Title: Anthranilate phosphoribosyltransferase (trpD) in Bacillus subtilis

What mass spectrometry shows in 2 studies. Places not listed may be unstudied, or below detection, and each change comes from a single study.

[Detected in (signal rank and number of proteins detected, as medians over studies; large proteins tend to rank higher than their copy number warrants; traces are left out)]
pellicle biofilm  no. 820 of 2500 (1 study)

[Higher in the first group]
ymcA deletion vs wild type, before heat shock, in Bacillus subtilis cultures grown in LB medium at 37 °C: quantified only in ymcA 0 min (n=3)
transition phase vs late exponential phase, ymcA deletion, in Bacillus subtilis 168 cells grown in LB: quantified only in ΔymcA transition (n=4)

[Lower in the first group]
20 h vs 8 h of biofilm growth, in pellicle biofilm of Bacillus subtilis NCIB 3610: 1.9× (n=3)
32 h vs 8 h of biofilm growth, in pellicle biofilm of Bacillus subtilis NCIB 3610: 2.4× (n=3)